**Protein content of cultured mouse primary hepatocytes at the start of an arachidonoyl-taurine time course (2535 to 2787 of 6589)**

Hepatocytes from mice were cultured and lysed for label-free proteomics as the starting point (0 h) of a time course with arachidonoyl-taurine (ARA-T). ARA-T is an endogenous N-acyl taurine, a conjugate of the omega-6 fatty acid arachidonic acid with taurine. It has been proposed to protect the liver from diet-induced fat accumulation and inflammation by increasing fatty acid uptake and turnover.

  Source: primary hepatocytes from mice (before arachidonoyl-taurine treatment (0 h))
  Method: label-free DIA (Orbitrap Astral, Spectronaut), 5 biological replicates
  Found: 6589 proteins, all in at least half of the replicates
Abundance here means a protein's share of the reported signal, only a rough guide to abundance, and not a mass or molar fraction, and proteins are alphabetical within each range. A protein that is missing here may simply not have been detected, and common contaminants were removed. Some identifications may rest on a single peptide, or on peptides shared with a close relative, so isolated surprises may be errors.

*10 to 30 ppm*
symbol	protein
Aars1	Alanine--tRNA ligase, cytoplasmic
Aars2	Alanine--tRNA ligase, mitochondrial
Abhd3	Phospholipase ABHD3
Ahctf1	Protein ELYS
Aimp2	Aminoacyl tRNA synthase complex-interacting multifunctional protein 2
Akr1c13	Aldo-keto reductase family 1 member C13
Ap1g1	AP-1 complex subunit gamma-1
Apoa5	Apolipoprotein A-V
Arl8a	ADP-ribosylation factor-like protein 8A
Arpc1a	Actin-related protein 2/3 complex subunit 1A
Atic	Bifunctional purine biosynthesis protein ATIC
Atp9b	Probable phospholipid-transporting ATPase IIB
Atxn2	Ataxin-2
B3gat3	Galactosylgalactosylxylosylprotein 3-beta-glucuronosyltransferase 3
Bax	Apoptosis regulator BAX
Btf3l4	Transcription factor BTF3 homolog 4
C1d	Nuclear nucleic acid-binding protein C1D
C1galt1c1	C1GALT1-specific chaperone 1
Cadm1	Cell adhesion molecule 1
Cant1	Soluble calcium-activated nucleotidase 1
Capns1	Calpain small subunit 1
Ccdc124	Coiled-coil domain-containing protein 124
Ccdc134	Coiled-coil domain-containing protein 134
Ccdc90b	Coiled-coil domain-containing protein 90B, mitochondrial
Ccny	Cyclin-Y
Cd9	CD9 antigen
Cdk11b	Cyclin-dependent kinase 11B
Cdv3	Protein CDV3
Cfi	Complement factor I
Cgnl1	Cingulin-like protein 1
Chchd5	Coiled-coil-helix-coiled-coil-helix domain-containing protein 5
Chpt1	Cholinephosphotransferase 1
Clip2	CAP-Gly domain-containing linker protein 2
Clptm1l	Lipid scramblase CLPTM1L
Cpsf2	Cleavage and polyadenylation specificity factor subunit 2
Crip2	Cysteine-rich protein 2
Cse1l	Exportin-2
Cstf1	Cleavage stimulation factor subunit 1
Cul3	Cullin-3
Cyfip1	Cytoplasmic FMR1-interacting protein 1
Cyp2j5	Cytochrome P450 2J5
Cyp4b1	Cytochrome P450 4B1
Cyp4f15	Cyp4f15 protein
Ddx28	Probable ATP-dependent RNA helicase DDX28
Ddx41	Probable ATP-dependent RNA helicase DDX41
Ddx47	Probable ATP-dependent RNA helicase DDX47
Dgat1	Diacylglycerol O-acyltransferase 1
Dguok	Deoxyguanosine kinase, mitochondrial
Dhrs3	Short-chain dehydrogenase/reductase 3
Dhrs9	Dehydrogenase/reductase SDR family member 9
Dmd	Dystrophin
Dnajc22	DnaJ homolog subfamily C member 22
Dnajc30	DnaJ homolog subfamily C member 30, mitochondrial
Dnm1l	Dynamin-1-like protein
Dpy19l1	Protein C-mannosyl-transferase DPY19L1
Dtnb	Dystrobrevin beta
Ece1	Endothelin-converting enzyme 1
Edf1	Endothelial differentiation-related factor 1
Elovl2	Very long chain fatty acid elongase 2
Eps15	Epidermal growth factor receptor substrate 15
Erc1	ELKS/Rab6-interacting/CAST family member 1
Erg28	Ergosterol biosynthetic protein 28 homolog
Erlec1	Endoplasmic reticulum lectin 1
Etf1	Eukaryotic peptide chain release factor subunit 1
Exosc1	Exosome complex component CSL4
Exosc10	Exosome complex component 10
Exosc5	Exosome complex component RRP46
Fads2	Acyl-CoA 6-desaturase
Fam3a	Protein FAM3A
Fam83h	Protein FAM83H
Fetub	Fetuin-B
Flnc	Filamin-C
Fundc2	FUN14 domain-containing protein 2
Fyttd1	UAP56-interacting factor
Gamt	Guanidinoacetate N-methyltransferase
Gbe1	1,4-alpha-glucan-branching enzyme
Gigyf2	GRB10-interacting GYF protein 2
Glrx	Glutaredoxin-1
Glrx3	Glutaredoxin-3
Gosr2	Golgi SNAP receptor complex member 2
Gprin3	G protein-regulated inducer of neurite outgrowth 3
Gtf2i	General transcription factor II-I
H1-1	Histone H1.1
Hars1	Histidine--tRNA ligase, cytoplasmic
Hebp1	Heme-binding protein 1
Ifit3	Interferon-induced protein with tetratricopeptide repeats 3
Ifitm2	Interferon-induced transmembrane protein 2
Inhca	Inhibitor of carbonic anhydrase
Insig2	Insulin-induced gene 2 protein
Isy1	Pre-mRNA-splicing factor ISY1 homolog
Jagn1	Protein jagunal homolog 1
Kiaa2013	Uncharacterized protein KIAA2013
Kpna2	Importin subunit alpha-1
Kras	GTPase KRas
Kyat1	Kynurenine--oxoglutarate transaminase 1
Lars1	Leucine--tRNA ligase, cytoplasmic
Lars2	Probable leucine--tRNA ligase, mitochondrial
Lgals1	Galectin-1
Lman2l	VIP36-like protein
Lpp	Lipoma-preferred partner homolog
Lrrfip1	Leucine-rich repeat flightless-interacting protein 1
Ly6d	Lymphocyte antigen 6D
Lyn	Tyrosine-protein kinase Lyn
Mak16	Protein MAK16 homolog
Mapre1	Microtubule-associated protein RP/EB family member 1
Mgat1	Alpha-1,3-mannosyl-glycoprotein 2-beta-N-acetylglucosaminyltransferase
Mgll	Monoglyceride lipase
Mindy1	Ubiquitin carboxyl-terminal hydrolase MINDY-1
Mrc1	Macrophage mannose receptor 1
Mrpl32	Large ribosomal subunit protein bL32m
Mrps11	Small ribosomal subunit protein uS11m
Mrps14	Small ribosomal subunit protein uS14m
Mrps33	Small ribosomal subunit protein mS33
Mrto4	mRNA turnover protein 4 homolog
Mtnd1	NADH-ubiquinone oxidoreductase chain 1
Mtpap	Poly(A) RNA polymerase, mitochondrial
Mtpn	Myotrophin
Mul1	Mitochondrial ubiquitin ligase activator of NFKB 1
Napg	Gamma-soluble NSF attachment protein
Ndufaf6	NADH dehydrogenase (ubiquinone) complex I, assembly factor 6
Nherf2	Na(+)/H(+) exchange regulatory cofactor NHE-RF2
Ninj1	Ninjurin-1
Nme3	Nucleoside diphosphate kinase 3
Nmi	N-myc-interactor
Nmt1	Glycylpeptide N-tetradecanoyltransferase 1
Nop10	H/ACA ribonucleoprotein complex subunit 3
Nop16	Nucleolar protein 16
Nsun2	RNA cytosine C(5)-methyltransferase NSUN2
Oasl2	2'-5'-oligoadenylate synthase-like protein 2
Ogt	UDP-N-acetylglucosamine--peptide N-acetylglucosaminyltransferase 110 kDa subunit
Ola1	Obg-like ATPase 1
Os9	Protein OS-9
Pars2	Probable proline--tRNA ligase, mitochondrial
Parva	Alpha-parvin
Pck1	Phosphoenolpyruvate carboxykinase, cytosolic [GTP]
Pcyt1a	Choline-phosphate cytidylyltransferase A
Pdcd11	Protein RRP5 homolog
Pdp2	[Pyruvate dehydrogenase [acetyl-transferring]]-phosphatase 2, mitochondrial
Pex10	Peroxisome biogenesis factor 10
Pex11g	Peroxisomal membrane protein 11C
Pex12	Peroxisome assembly protein 12
Pex13	Peroxisomal membrane protein PEX13
Pex5	Peroxisomal targeting signal 1 receptor
Pgam5	Serine/threonine-protein phosphatase PGAM5, mitochondrial
Pgghg	Protein-glucosylgalactosylhydroxylysine glucosidase
Plac8	Placenta-specific gene 8 protein
Plch1	1-phosphatidylinositol 4,5-bisphosphate phosphodiesterase eta-1
Pmm2	Phosphomannomutase 2
Pnkd	Probable thioesterase PNKD
Poglut1	Protein O-glucosyltransferase 1
Polr2e	DNA-directed RNA polymerases I, II, and III subunit RPABC1
Polr2j	DNA-directed RNA polymerase II subunit RPB11
Pom121	Nuclear envelope pore membrane protein POM 121
Prg4	Proteoglycan 4
Prps1	Ribose-phosphate pyrophosphokinase 1
Prrc1	Protein PRRC1
Prrc2c	Protein PRRC2C
Psma7	Proteasome subunit alpha type-7
Psmb10	Proteasome subunit beta type-10
Psmb3	Proteasome subunit beta type-3
Ptprj	Receptor-type tyrosine-protein phosphatase eta
Pycr3	Pyrroline-5-carboxylate reductase 3
Pyroxd2	Pyridine nucleotide-disulfide oxidoreductase domain-containing protein 2
Q91Z58	Uncharacterized protein C6orf132 homolog
Q9CWB7	Glutaredoxin-like protein C5orf63 homolog
Rabac1	Prenylated Rab acceptor protein 1
Rars2	Probable arginine--tRNA ligase, mitochondrial
Rbbp6	E3 ubiquitin-protein ligase RBBP6
Rbm15	RNA-binding protein 15
Rbm27	RNA-binding protein 27
Rdh10	Retinol dehydrogenase 10
Reep3	Receptor expression-enhancing protein 3
Reep5	Receptor expression-enhancing protein 5
Rhob	Rho-related GTP-binding protein RhoB
Rhod	Rho-related GTP-binding protein RhoD
Rnf13	E3 ubiquitin-protein ligase RNF13
Rnf149	E3 ubiquitin-protein ligase RNF149
Rnmt	mRNA cap guanine-N(7) methyltransferase
Rrp9	U3 small nucleolar RNA-interacting protein 2
Saraf	Store-operated calcium entry-associated regulatory factor
Scaf8	SR-related and CTD-associated factor 8
Sdr42e1	Short-chain dehydrogenase/reductase family 42E member 1
Sec24d	SEC24 homolog D, COPII coat complex component
Selenoi	Ethanolaminephosphotransferase 1
Sephs1	Selenide, water dikinase 1
Sepsecs	O-phosphoseryl-tRNA(Sec) selenium transferase
Slc10a5	Sodium/bile acid cotransporter 5
Slc12a7	Solute carrier family 12 member 7
Slc20a2	Sodium-dependent phosphate transporter 2
Slc25a25	Mitochondrial adenyl nucleotide antiporter SLC25A25
Slc25a32	Solute carrier family 25 member 32
Slc30a5	Proton-coupled zinc antiporter SLC30A5
Smarcb1	SWI/SNF-related matrix-associated actin-dependent regulator of chromatin subfamily B member 1
Smim12	Small integral membrane protein 12
Snx27	Sorting nexin-27
Snx9	Sorting nexin-9
Spp2	Secreted phosphoprotein 24
Spryd7	SPRY domain-containing protein 7
Sptlc1	Serine palmitoyltransferase 1
Sri	Sorcin
Srp9	Signal recognition particle 9 kDa protein
Srxn1	Sulfiredoxin-1
Stx17	Syntaxin-17
Supt16h	FACT complex subunit SPT16
Supt4h1a/Supt4h1b	Transcription elongation factor SPT4-A
Synpo	Synaptopodin
Syvn1	E3 ubiquitin-protein ligase synoviolin
Taf6l	TAF6-like RNA polymerase II p300/CBP-associated factor-associated factor 65 kDa subunit 6L
Tbl3	Transducin beta-like protein 3
Tcf25	Ribosome quality control complex subunit TCF25
Tefm	Transcription elongation factor, mitochondrial
Tfr2	Transferrin receptor protein 2
Tfrc	Transferrin receptor protein 1
Thoc3	THO complex subunit 3
Timm29	Mitochondrial import inner membrane translocase subunit Tim29
Tjp3	Tight junction protein ZO-3
Tln2	Talin-2
Tlr2	Toll-like receptor 2
Tmem120a	Transmembrane protein 120A
Tmem128	Transmembrane protein 128
Tmem243	Transmembrane protein 243, mitochondrial
Tmem254	Transmembrane protein 254
Tmem38b	Trimeric intracellular cation channel type B
Tmem9b	Transmembrane protein 9B
Tor1a	Torsin-1A
Tor1b	Torsin-1B
Trappc3	Trafficking protein particle complex subunit 3
Trip11	Thyroid hormone receptor interactor 11
Trmu	Mitochondrial tRNA-specific 2-thiouridylase 1
Tsku	Tsukushi
Ttpa	Alpha-tocopherol transfer protein
Txndc17	Thioredoxin domain-containing protein 17
Ubap2l	Ubiquitin-associated protein 2-like
Ube2l3	Ubiquitin-conjugating enzyme E2 L3
Ube2v1	Ubiquitin-conjugating enzyme E2 variant 1
Ube4a	Ubiquitin conjugation factor E4 A
Ubr4	E3 ubiquitin-protein ligase UBR4
Ufd1	Ubiquitin recognition factor in ER-associated degradation protein 1
Upf1	Regulator of nonsense transcripts 1
Urad	2-oxo-4-hydroxy-4-carboxy-5-ureidoimidazoline decarboxylase
Vac14	Protein VAC14 homolog
Vamp2	Vesicle-associated membrane protein 2
Vars2	Valine--tRNA ligase, mitochondrial
Vps16	Vacuolar protein sorting-associated protein 16 homolog
Vps4b	Vacuolar protein sorting-associated protein 4B
Wars2	Tryptophan--tRNA ligase, mitochondrial
Wasf2	Actin-binding protein WASF2
Wdr5	WD repeat-containing protein 5
Wtap	Pre-mRNA-splicing regulator WTAP
Xab2	Pre-mRNA-splicing factor SYF1
Xpo1	Exportin-1
Xylb	Xylulose kinase
Yipf3	Protein YIPF3